== Ixodes ricinus A0A6B0VB44 Putative rna-binding protein ==

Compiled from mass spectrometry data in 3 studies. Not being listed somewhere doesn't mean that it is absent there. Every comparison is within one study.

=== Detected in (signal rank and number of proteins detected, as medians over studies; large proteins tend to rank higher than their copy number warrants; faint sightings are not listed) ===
  midgut  no. 210 of 820 (3 studies, 190 to 450)

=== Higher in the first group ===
  midgut of adult female Ixodes ricinus ticks; 6 days after detachment vs unfed: 2.2× (n=3)

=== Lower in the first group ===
  midgut of Ixodes ricinus nymphs; fully fed vs unfed: 3.6× (n=3)